# Protein content of uterine fluid extracellular vesicles from live cows in the follicular phase (rows 1–265 of 2123)

Both uterine horns of live cows in the follicular phase of the oestrous cycle were flushed with saline buffer. Cells and debris were removed by centrifugation, and extracellular vesicles were isolated from the fluid by tangential flow filtration followed by size exclusion chromatography. The follicular phase is the oestrogen-dominated part of the cycle leading up to oestrus and ovulation, when no active corpus luteum is present.

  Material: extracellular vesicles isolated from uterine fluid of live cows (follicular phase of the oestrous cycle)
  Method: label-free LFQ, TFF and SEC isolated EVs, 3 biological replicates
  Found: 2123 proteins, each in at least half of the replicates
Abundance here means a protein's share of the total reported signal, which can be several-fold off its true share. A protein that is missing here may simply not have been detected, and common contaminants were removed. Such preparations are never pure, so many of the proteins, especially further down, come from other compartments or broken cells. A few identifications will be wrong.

  Ig mu chain C region (G5E513) — 6.6%
  Albumin (ALB) [P02769] — 5.5%, known location: secreted
  Immunoglobulin light chain, lambda gene cluster (IGL@) [Q1RMN8] — 3.5%
  Actin, cytoplasmic 2 (ACTG1) [P63258] — 3.5%, known location: cytoplasm and cytoskeleton
  Ezrin (EZR) [P31976] — 1.6%, known location: apical cell membrane and cell projection
  Annexin A2 (ANXA2) [P04272] — 1.2%, known location: secreted and extracellular space
  VWFD domain-containing protein (MUC5B) [G5E5A7] — 1.2%
  Receptor-type tyrosine-protein phosphatase kappa (PTPRK) [F1MME1] — 1.2%, found in 2 of 3
  Ig-like domain-containing protein (A0A3Q1LUE9) — 1.2%
  Apolipoprotein A-I (APOA1) [P15497] — 1.1%, known location: secreted
  Keratin, type I cytoskeletal 19 (KRT19) [P08728] — 1%
  CD5 molecule like (CD5L) [A6QNW7] — 0.97%
  A0A3Q1LQ52 — 0.94%
  Ubiquitin-ribosomal protein eS31 fusion protein (RPS27A/UBB/UBC) [P62992] — 0.85%, known location: cytoplasm and nucleus
  Ig-like domain-containing protein (A0A3Q1N3I9) — 0.77%
  Alkaline phosphatase, tissue-nonspecific isozyme (ALPL) [P09487] — 0.74%, known location: cell membrane and extracellular vesicle membrane
  Folate receptor alpha (FOLR1) [A0A3Q1MRP4] — 0.59%
  Ig-like domain-containing protein (A0A3Q1LSF0) — 0.53%
  Apolipoprotein B (APOB) [E1BNR0] — 0.53%
  Calmodulin (CALM) [P62157] — 0.51%, known location: cytoplasm and cytoskeleton
  Clusterin (CLU) [P17697] — 0.51%, known location: secreted and nucleus
  Tubulin alpha-1B chain (P81947) — 0.5%, known location: cytoplasm and cytoskeleton
  Delta-1-pyrroline-5-carboxylate synthase (ALDH18A1) [Q2KJH7] — 0.49%
  Tubulin beta-4B chain (TUBB4B) [Q3MHM5] — 0.48%, known location: cytoplasm and cytoskeleton
  Scavenger receptor cysteine-rich domain-containing protein DMBT1 (DMBT1) [A0A3Q1MI76] — 0.48%
  CD9 antigen (CD9) [P30932] — 0.48%, known location: cell membrane and membrane
  Fibrinogen beta chain (FGB) [P02676] — 0.47%, known location: secreted
  Ig-like domain-containing protein (F1MZ96) — 0.46%
  Fibrinogen gamma-B chain (FGG) [P12799] — 0.45%, known location: secreted
  Elongation factor 1-alpha 1 (EEF1A1) [P68103] — 0.45%, known location: cytoplasm and nucleus
  Complement C3 (C3) [Q2UVX4] — 0.45%, known location: secreted and cell surface
  Immunoglobulin J chain (JCHAIN) [Q3SYR8] — 0.42%
  Lactotransferrin (LTF) [P24627] — 0.41%, known location: secreted and cytoplasmic granule
  Guanine nucleotide-binding protein G(I)/G(S)/G(T) subunit beta-1 (GNB1) [P62871] — 0.4%
  Apolipoprotein C-III (APOC3) [P19035] — 0.4%, known location: secreted
  Annexin A4 (ANXA4) [P13214] — 0.39%, known location: zymogen granule membrane
  Sodium-dependent phosphate transport protein 2B (SLC34A2) [Q27960] — 0.38%, known location: apical cell membrane
  Mucin 13, cell surface associated (MUC13) [E1BAQ3] — 0.36%
  Large ribosomal subunit protein uL15 (RPL27A) [Q56K03] — 0.36%, known location: cytoplasm
  Heat shock protein HSP 90-alpha (HSP90AA1) [Q76LV2] — 0.36%, known location: nucleus and cytoplasm
  Purine nucleoside phosphorylase (PNP) [P55859] — 0.35%, known location: cytoplasm
  14-3-3 protein epsilon (YWHAE) [P62261] — 0.34%, known location: nucleus and cytoplasm
  Inter-alpha-trypsin inhibitor heavy chain H1 (ITIH1) [Q0VCM5] — 0.34%, known location: secreted
  Tubulin alpha-1D chain (TUBA1D) [Q2HJ86] — 0.34%, known location: cytoplasm and cytoskeleton
  Guanine nucleotide-binding protein G(i) subunit alpha-2 (GNAI2) [A7MBH9] — 0.34%
  Fibrinogen alpha chain (FGA) [P02672] — 0.34%, known location: secreted
  Apolipoprotein A-II (APOA2) [P81644] — 0.33%, known location: secreted
  Chloride intracellular channel protein 1 (CLIC1) [Q5E9B7] — 0.32%, known location: nucleus and cytoplasm
  Glyceraldehyde-3-phosphate dehydrogenase (GAPDH) [P10096] — 0.3%, known location: cytoplasm and cytosol
  Protein S100-A2 (S100A2) [P10462] — 0.29%
  Chloride intracellular channel protein 4 (CLIC4) [Q9XSA7] — 0.26%, known location: cytoplasm and cytoskeleton
  Alpha-2-HS-glycoprotein (AHSG) [P12763] — 0.26%, known location: secreted
  Ig-like domain-containing protein (A0A3Q1MSF6) — 0.26%
  Ig-like domain-containing protein (LOC524810) [G3MXB5] — 0.25%
  Myosin light polypeptide 6 (MYL6) [P60661] — 0.25%
  Prominin 2 (PROM2) [E1BM92] — 0.24%
  Solute carrier family 11 (Proton-coupled divalent metal ion transporters), member 2 (SLC11A2) [Q2HJ28] — 0.24%
  Protein S100 (S100A11) [F1MX83] — 0.23%
  Pyruvate kinase (PKM) [A5D984] — 0.23%
  Transforming protein RhoA (RHOA) [P61585] — 0.22%, known location: cell membrane and cytoplasm
  A0A3Q1N072 — 0.22%
  Sodium/potassium-transporting ATPase subunit alpha-1 (ATP1A1) [Q08DA1] — 0.22%, known location: cell membrane and basolateral cell membrane
  Alpha-2-macroglobulin (A2M) [Q7SIH1] — 0.22%, known location: secreted
  Large ribosomal subunit protein uL2 (RPL8) [Q3T0S6] — 0.22%, known location: cytoplasm
  Mucin-1 (MUC1) [Q8WML4] — 0.22%, known location: apical cell membrane and cell membrane
  Peroxiredoxin-1 (PRDX1) [Q5E947] — 0.21%, known location: cytoplasm
  Sushi domain-containing protein (G3N0S9) — 0.21%
  Brain acid soluble protein 1 (BASP1) [P80724] — 0.21%, known location: cell membrane and cell projection
  Annexin A1 (ANXA1) [P46193] — 0.21%, known location: nucleus and cytoplasm
  Tubulin beta-5 chain (TUBB5) [Q2KJD0] — 0.2%, known location: cytoplasm and cytoskeleton
  Large ribosomal subunit protein eL14 (RPL14) [Q3T0U2] — 0.2%, known location: cytoplasm
  Cofilin-1 (CFL1) [Q5E9F7] — 0.2%, known location: nucleus and cytoplasm
  Vitamin D-binding protein (GC) [Q3MHN5] — 0.2%, known location: secreted
  Annexin A5 (ANXA5) [P81287] — 0.2%
  Aldo-keto reductase family 1 member B1 (AKR1B1) [P16116] — 0.19%, known location: cytoplasm
  Dipeptidyl peptidase 4 (DPP4) [P81425] — 0.19%, known location: secreted and cell membrane
  Large ribosomal subunit protein eL15 (RPL15) [Q5EAD6] — 0.19%, known location: cytoplasm
  Cullin-3 (CUL3) [A0A3Q1MRG1] — 0.19%
  Alpha-enolase (ENO1) [Q9XSJ4] — 0.19%, known location: cytoplasm and cell membrane
  ADP ribosylation factor like GTPase 8A (ARL8A) [G3X6L5] — 0.18%
  Ras-related protein Rap-1A (RAP1A) [P62833] — 0.18%, known location: cell membrane and cytoplasm
  Thiol proteinase inhibitor (KNG1) [A0A140T8C8] — 0.18%
  Myosin-9 (MYH9) [F1MQ37] — 0.17%
  Heat shock protein HSP 90-beta (HSP90AB1) [Q76LV1] — 0.17%, known location: cytoplasm and melanosome
  Prominin 1 (PROM1) [F1MK52] — 0.17%
  Heat shock cognate 71 kDa protein (HSPA8) [P19120] — 0.17%, known location: cytoplasm and melanosome
  Versican core protein (VCAN) [P81282] — 0.17%, known location: secreted and extracellular space
  Ras-related C3 botulinum toxin substrate 1 (RAC1) [P62998] — 0.17%, known location: cell membrane and melanosome
  Acid sphingomyelinase-like phosphodiesterase (SMPDL3B) [A6QQN6] — 0.17%
  Serpin A3-1 (SERPINA3-1) [Q9TTE1] — 0.17%, known location: cytoplasmic vesicle and secretory vesicle
  Small ribosomal subunit protein uS13 (RPS18) [Q3T0R1] — 0.17%, known location: cytoplasm
  Apolipoprotein A-IV (APOA4) [Q32PJ2] — 0.16%, known location: secreted
  Aminopeptidase N (ANPEP) [P79098] — 0.16%, known location: cell membrane
  Guanine nucleotide-binding protein G(I)/G(S)/G(T) subunit beta-2 (GNB2) [P11017] — 0.16%, known location: cytoplasm and perinuclear region
  Rab GDP dissociation inhibitor beta (GDI2) [P50397] — 0.16%, known location: cytoplasm and membrane
  Cell division control protein 42 homolog (CDC42) [Q2KJ93] — 0.16%, known location: cell membrane and midbody
  Alpha-actinin-4 (ACTN4) [A5D7D1] — 0.16%, known location: nucleus and cytoplasm
  Acyl-CoA-binding protein (DBI) [P07107] — 0.16%, known location: endoplasmic reticulum and Golgi
  Major vault protein (MVP) [Q3SYU9] — 0.16%, known location: cytoplasm and nucleus
  Small ribosomal subunit protein uS9 (RPS16) [Q3T0X6] — 0.15%, known location: cytoplasm and nucleus
  Large ribosomal subunit protein eL6 (RPL6) [Q58DQ3] — 0.15%, known location: cytoplasm and cytosol
  Clathrin heavy chain 1 (CLTC) [P49951] — 0.15%, known location: cytoplasmic vesicle membrane and membrane
  Elongation factor 2 (EEF2) [Q3SYU2] — 0.15%, known location: cytoplasm and nucleus
  Large ribosomal subunit protein eL20 (RPL18A) [Q3T003] — 0.15%, known location: cytoplasm
  Dual specificity mitogen-activated protein kinase kinase 1 (MAP2K1) [Q0VD16] — 0.15%
  Polymeric immunoglobulin receptor (PIGR) [P81265] — 0.15%, known location: cell membrane and secreted
  Thioredoxin (TXN) [O97680] — 0.15%, known location: nucleus and cytoplasm
  CD59 glycoprotein (CD59) [Q32PA1] — 0.14%
  Phospholipid scramblase 2 (PLSCR2) [Q3ZBG9] — 0.14%, known location: membrane
  Na(+)/H(+) exchange regulatory cofactor NHE-RF1 (NHERF1) [Q3SZK8] — 0.14%, known location: cytoplasm and apical cell membrane
  Excitatory amino acid transporter 3 (SLC1A1) [Q95135] — 0.14%, known location: cell membrane and apical cell membrane
  Choline transporter-like protein 4 (SLC44A4) [A3KMY4] — 0.14%, known location: membrane and apical cell membrane
  Large ribosomal subunit protein eL21 (LOC132344312) [G5E6D6] — 0.14%
  Large ribosomal subunit protein uL4 (RPL4) [Q58DW0] — 0.14%, known location: cytoplasm
  Small ribosomal subunit protein eS8 (RPS8) [Q5E958] — 0.14%, known location: cytoplasm and membrane
  Guanine nucleotide-binding protein subunit alpha (GNAQ) [E1BA29] — 0.14%
  Cystatin-B (CSTB) [P25417] — 0.14%, known location: cytoplasm
  Flavin reductase (NADPH) (BLVRB) [P52556] — 0.14%, known location: cytoplasm
  small monomeric GTPase (RALA) [Q3ZCK2] — 0.13%
  Peptidyl-prolyl cis-trans isomerase A (PPIA) [P62935] — 0.13%, known location: cytoplasm and secreted
  Heat shock protein beta-1 (HSPB1) [Q3T149] — 0.13%, known location: cytoplasm and nucleus
  Ig-like domain-containing protein (G3N2D7) — 0.13%
  Ig-like domain-containing protein (A0A3Q1LT19) — 0.13%
  Mucin 4, cell surface associated (MUC4) [F1N4E4] — 0.13%
  Small ribosomal subunit protein uS17 (RPS11) [Q3T0V4] — 0.13%, known location: cytoplasm and nucleus
  Small ribosomal subunit protein eS6 (RPS6) [Q5E995] — 0.13%, known location: cytoplasm and nucleus
  F1MVK1 — 0.12%
  Small ribosomal subunit protein eS26 (RPS26) [Q56JV1] — 0.12%, known location: cytoplasm and cytosol
  Large ribosomal subunit protein uL16 (RPL10/RPL10L) [Q9XSI3] — 0.12%, known location: cytoplasm
  Ras GTPase-activating protein 4B (RASA4B) [A0A3Q1MQL2] — 0.12%
  14-3-3 protein zeta/delta (YWHAZ) [P63103] — 0.12%, known location: cytoplasm and melanosome
  Large ribosomal subunit protein eL8 (RPL7A) [Q2TBQ5] — 0.12%, known location: cytoplasm
  Ras-related protein Rab-6B (RAB6B) [A6QR46] — 0.12%, known location: Golgi and endoplasmic reticulum
  Small ribosomal subunit protein eS25 (RPS25) [Q56JX5] — 0.12%, known location: cytoplasm
  Peroxiredoxin-like 2A (PRXL2A) [Q3ZBK2] — 0.12%, known location: cytoplasm and secreted
  Peroxiredoxin-4 (PRDX4) [Q9BGI2] — 0.12%, known location: cytoplasm and endoplasmic reticulum
  C4b-binding protein alpha chain (C4BPA) [Q28065] — 0.12%, known location: secreted
  ADP-ribosylation factor 1 (ARF1/ARF3) [P84080] — 0.12%, known location: Golgi and synapse
  Large ribosomal subunit protein eL32 (RPL32) [Q3SZQ6] — 0.12%, known location: cytoplasm
  Small ribosomal subunit protein eS4 (RPS4) [P79103] — 0.12%
  Small ribosomal subunit protein uS5 (RPS2) [O18789] — 0.12%, known location: cytoplasm and nucleus
  Small ribosomal subunit protein uS4 (RPS9) [A6QLG5] — 0.12%, known location: cytoplasm and nucleus
  Anterior gradient 2, protein disulphide isomerase family member (AGR2) [F1N3J3] — 0.11%
  Guanine nucleotide-binding protein G(I)/G(S)/G(O) subunit gamma-5 (GNG5) [P63217] — 0.11%, known location: cell membrane
  Small ribosomal subunit protein eS24 (RPS24) [Q56JU9] — 0.11%, known location: cytoplasm and nucleus
  Large ribosomal subunit protein uL3 (RPL3) [P39872] — 0.11%, known location: nucleus and nucleolus
  Eukaryotic initiation factor 4A-I (EIF4A1) [Q3SZ54] — 0.11%, known location: cytoplasm and perinuclear region
  Large ribosomal subunit protein eL24 (RPL24) [Q862I1] — 0.11%, known location: cytoplasm
  Leukocyte surface antigen CD47 (CD47) [Q9N0K1] — 0.11%, known location: cell membrane
  Gelsolin (GSN) [F1N1I6] — 0.11%
  Small ribosomal subunit protein eS1 (RPS3A) [Q56JV9] — 0.11%, known location: cytoplasm and nucleus
  L-lactate dehydrogenase B chain (LDHB) [Q5E9B1] — 0.11%, known location: cytoplasm and mitochondrion
  Mesothelin (MSLN) [A6QP39] — 0.11%
  Epithelial cell adhesion molecule (EPCAM) [Q3T0L5] — 0.11%, known location: lateral cell membrane and cell junction
  Profilin-1 (PFN1) [P02584] — 0.11%, known location: cytoplasm and cytoskeleton
  Large ribosomal subunit protein eL18 (RPL18) [Q5E973] — 0.11%, known location: cytoplasm and cytosol
  Phosphoserine aminotransferase (PSAT1) [A0A3S5ZPF7] — 0.11%
  Proteasome adapter and scaffold protein ECM29 (ECPAS) [F1MGK9] — 0.11%
  F6QH17 — 0.11%
  Large ribosomal subunit protein eL27 (RPL27) [P61356] — 0.11%, known location: cytoplasm and cytosol
  Rho-related GTP-binding protein RhoG (RHOG) [Q1RMI2] — 0.11%
  Sodium/potassium-transporting ATPase subunit beta (ATP1B1) [G3MWR4] — 0.11%
  Guanine nucleotide-binding protein G(I)/G(S)/G(O) subunit gamma-12 (GNG12) [Q28024] — 0.11%, known location: cell membrane
  Adenylyl cyclase-associated protein (CAP1) [A6QLB7] — 0.11%
  Moesin (MSN) [Q2HJ49] — 0.11%, known location: cell membrane and cytoplasm
  Ribonuclease inhibitor (RNH1) [Q3SZN8] — 0.11%
  Cytoplasmic aconitate hydratase (ACO1) [F1MS05] — 0.11%
  Small ribosomal subunit protein uS12 (RPS23) [Q3T199] — 0.1%, known location: cytoplasm and cytosol
  Large ribosomal subunit protein uL14 (RPL23) [Q3T057] — 0.1%, known location: cytoplasm
  Large ribosomal subunit protein eL29 (RPL29) [Q58DW3] — 0.1%, known location: cytoplasm
  Large ribosomal subunit protein eL28 (RPL28) [Q3T0L7] — 0.1%, known location: cytoplasm
  CEA cell adhesion molecule 1 (CEACAM1) [E1BMI5] — 0.1%
  Large ribosomal subunit protein uL22 (RPL17) [Q3T025] — 0.1%, known location: cytoplasm
  Adenosylhomocysteinase (AHCY) [Q3MHL4] — 0.1%, known location: cytoplasm and melanosome
  CD63 antigen (CD63) [Q9XSK2] — 0.1%, known location: cell membrane and lysosome
  A0A3Q1ML26 — 0.1%
  Conglutinin (CGN1) [P23805] — 0.1%
  Radixin (RDX) [Q32LP2] — 0.098%, known location: cell membrane and cytoplasm
  ADP-ribosylation factor 4 (ARF4) [Q3SZF2] — 0.098%, known location: Golgi and membrane
  Large ribosomal subunit protein eL31 (RPL31) [Q56JX3] — 0.097%, known location: cytoplasm
  Calpain-5 (CAPN5) [F1MQD1] — 0.096%
  L-lactate dehydrogenase A chain (LDHA) [P19858] — 0.096%, known location: cytoplasm
  AP-2 complex subunit beta (AP2B1) [P63009] — 0.096%, known location: cell membrane and membrane
  Ig-like domain-containing protein (G5E5V1) — 0.096%, found in 2 of 3
  Small ribosomal subunit protein uS11 (RPS14) [A0A3Q1MCJ7] — 0.096%
  Large ribosomal subunit protein uL1 (RPL10A) [Q5E9E6] — 0.095%, known location: cytoplasm
  Transketolase (TKT) [Q6B855] — 0.094%
  Protein S100-A10 (S100A10) [P60902] — 0.093%
  Large ribosomal subunit protein P1 (RPLP1) [Q56K14] — 0.093%
  Large ribosomal subunit protein uL24 (RPL26) [P61257] — 0.092%, known location: cytoplasm
  Choline/ethanolamine transporter FLVCR2 (FLVCR2) [A0A3Q1MBZ7] — 0.092%
  Lymphocyte antigen 6 complex locus protein G6c (LY6G6C) [A0JNL5] — 0.092%, known location: cell membrane
  Isocitrate dehydrogenase [NADP] cytoplasmic (IDH1) [Q9XSG3] — 0.09%, known location: cytoplasm and cytosol
  Large ribosomal subunit protein uL10 (RPLP0) [Q95140] — 0.089%, known location: nucleus and cytoplasm
  5'-nucleotidase (NT5E) [Q05927] — 0.087%, known location: cell membrane
  Unconventional myosin-Ib (MYO1B) [A0A3Q1MU95] — 0.087%
  BAR/IMD domain-containing adapter protein 2 (BAIAP2) [Q5EAD0] — 0.086%, known location: cytoplasm and membrane
  BPI fold-containing family B member 1 (BPIFB1) [Q8SPF8] — 0.086%, known location: secreted
  Transcription intermediary factor 1-beta (TRIM28) [E1BJG5] — 0.086%
  Peroxiredoxin-2 (PRDX2) [Q9BGI3] — 0.085%, known location: cytoplasm
  Large ribosomal subunit protein eL34 (RPL34) [F1ML72] — 0.084%
  Membrane cofactor protein (CD46) [Q6VE48] — 0.084%, known location: cytoplasmic vesicle and secretory vesicle
  Large ribosomal subunit protein eL33 (RPL35A) [Q56JY1] — 0.084%, known location: cytoplasm
  Large ribosomal subunit protein eL13 (RPL13) [Q56JZ1] — 0.084%, known location: cytoplasm
  Uroplakin-3b-like protein 1 (UPK3BL1) [A6QQ85] — 0.083%, known location: membrane
  small monomeric GTPase (RAB1A) [A1L528] — 0.083%
  Receptor-type tyrosine-protein phosphatase eta (PTPRJ) [A0A3Q1M6K1] — 0.083%
  Tubulin alpha-3 chain (TUBA3) [Q32KN8] — 0.082%, known location: cytoplasm and cytoskeleton
  Histone H1.2 (H1-2) [P02253] — 0.082%, known location: nucleus and chromosome
  14-3-3 protein beta/alpha (YWHAB) [P68250] — 0.081%, known location: cytoplasm and melanosome
  Catenin alpha-1 (CTNNA1) [Q3MHM6] — 0.081%, known location: cytoplasm and cytoskeleton
  BOLA class I histocompatibility antigen, alpha chain BL3-7 (P13753) — 0.08%, known location: membrane
  KRAS proto-onco, GTPase (KRAS) [A0A3Q1LMP2] — 0.08%
  Protein Niban 2 (NIBAN2) [F1MD34] — 0.08%
  Importin subunit beta-1 (KPNB1) [E1BFV0] — 0.08%
  Small ribosomal subunit protein eS27-like (RPS27L) [Q3T0B7] — 0.08%
  Filamin B (FLNB) [A0A3Q1MQ34] — 0.079%
  Large ribosomal subunit protein eL43 (RPL37A) [Q3MIC0] — 0.079%, known location: cytoplasm
  Beta-2-microglobulin (B2M) [P01888] — 0.079%, known location: secreted
  Large ribosomal subunit protein eL42 (RPL36A) [Q3SZ59] — 0.077%, known location: cytoplasm
  Oxytocin receptor (OXTR) [P56449] — 0.076%, known location: cell membrane
  14-3-3 protein gamma (YWHAG) [P68252] — 0.076%, known location: cytoplasm and cytosol
  Small ribosomal subunit protein uS19 (RPS15) [Q56K10] — 0.076%, known location: cytoplasm
  Rab GDP dissociation inhibitor alpha (GDI1) [P21856] — 0.075%, known location: cytoplasm and Golgi
  Serpin A3-7 (SERPINA3-7) [A2I7N3] — 0.075%, known location: cytoplasmic vesicle and secretory vesicle
  Large ribosomal subunit protein eL36 (RPL36) [Q3T171] — 0.075%, known location: cytoplasm and cytosol
  Large ribosomal subunit protein eL19 (RPL19) [Q3T0W9] — 0.074%, known location: cytoplasm
  Large ribosomal subunit protein uL29 (RPL35) [Q3MHM7] — 0.074%, known location: cytoplasm
  Large ribosomal subunit protein uL30 (RPL7) [Q58DT1] — 0.074%, known location: cytoplasm
  Proteolipid protein 2 (PLP2) [Q6Y1E2] — 0.073%, known location: membrane
  Small ribosomal subunit protein uS8 (RPS15A) [Q76I82] — 0.073%, known location: cytoplasm and nucleus
  Ras GTPase-activating-like protein IQGAP1 (IQGAP1) [F1MC48] — 0.073%
  Small ribosomal subunit protein uS3 (RPS3) [Q3T169] — 0.073%, known location: cytoplasm and nucleus
  Protein S100-G (S100G) [P02633] — 0.072%
  Creatine kinase B-type (CKB) [Q5EA61] — 0.072%, known location: cytoplasm and cytosol
  Plectin (PLEC) [E1BF59] — 0.072%
  Histone H2B type 1 (H2BC12/H2BC15) [P62808] — 0.072%, known location: nucleus and chromosome
  Serpin family D member 1 (SERPIND1) [F6R4P6] — 0.071%
  Large ribosomal subunit protein uL5 (RPL11) [Q3T087] — 0.071%, known location: nucleus and nucleolus
  A0A3Q1MUW6 — 0.071%
  GTP-binding nuclear protein Ran (RAN) [Q3T054] — 0.071%, known location: nucleus and cytoplasm
  Pyridoxal kinase (PDXK) [Q0II59] — 0.071%, known location: cytoplasm and cytosol
  small monomeric GTPase (RAB10) [A6QLS9] — 0.071%
  Unconventional myosin-Ic (MYO1C) [Q27966] — 0.07%, known location: cytoplasm and nucleus
  Macrophage migration inhibitory factor (MIF) [P80177] — 0.07%, known location: secreted and cytoplasm
  Peroxiredoxin-5, mitochondrial (PRDX5) [Q9BGI1] — 0.07%, known location: mitochondrion and cytoplasm
  Catenin delta 1 (CTNND1) [A0A3Q1LLH4] — 0.07%
  Alpha-1-antiproteinase (SERPINA1) [P34955] — 0.07%, known location: secreted
  Cytoplasmic dynein 1 heavy chain 1 (DYNC1H1) [E1BDX8] — 0.07%
  Glutathione S-transferase P (GSTP1) [P28801] — 0.069%, known location: cytoplasm and mitochondrion
  Nucleoside diphosphate kinase A 2 (NME1-2/NME1-1) [P52175] — 0.069%, known location: cytoplasm and cell membrane
  6-phosphogluconate dehydrogenase, decarboxylating (PGD) [A0A3S5ZPM3] — 0.069%
  Serotransferrin (TF) [Q29443] — 0.069%, known location: secreted
  Putative protein-lysine deacylase ABHD14B (ABHD14B) [A7YY28] — 0.068%, known location: cytoplasm and nucleus
  Calcium-activated chloride channel regulator 1 (CLCA1) [F1MGZ5] — 0.067%
  Calpain small subunit 1 (CAPNS1) [P13135] — 0.067%, known location: cytoplasm and cell membrane
  Ig-like domain-containing protein (G3MXG6) — 0.067%
  Proteasome activator complex subunit 2 (PSME2) [Q5E9G3] — 0.066%
  Parkinson disease protein 7 homolog (PARK7) [Q5E946] — 0.066%, known location: cell membrane and cytoplasm
  Heterogeneous nuclear ribonucleoprotein K (HNRNPK) [Q3T0D0] — 0.066%, known location: cytoplasm and nucleus
  Programmed cell death 6-interacting protein (PDCD6IP) [E1BKM4] — 0.066%
  COP9 signalosome complex subunit 4 (COPS4) [Q3SZA0] — 0.066%, known location: cytoplasm and nucleus
  Ras-related protein Rab-11B (RAB11B/RAB11A) [Q3MHP2] — 0.066%, known location: recycling endosome membrane and cytoplasmic vesicle
  Large ribosomal subunit protein uL23 (RPL23A) [Q24JY1] — 0.065%, known location: cytoplasm and nucleus
  Glutamate--cysteine ligase regulatory subunit (GCLM) [Q2T9Y6] — 0.065%

Immunoglobulins, albumin, apolipoproteins, fibrinogen chains and complement C3 rank near the top; uterine fluid contains serum-derived proteins, and lipoproteins and other plasma components commonly co-purify with vesicles in size-based isolation. Typical vesicle proteins such as the tetraspanin CD9, ezrin and annexins A2 and A4 are present. So are luminal epithelial products such as the mucin MUC5B, folate receptor alpha, alkaline phosphatase, the phosphate transporter SLC34A2 and keratin 19.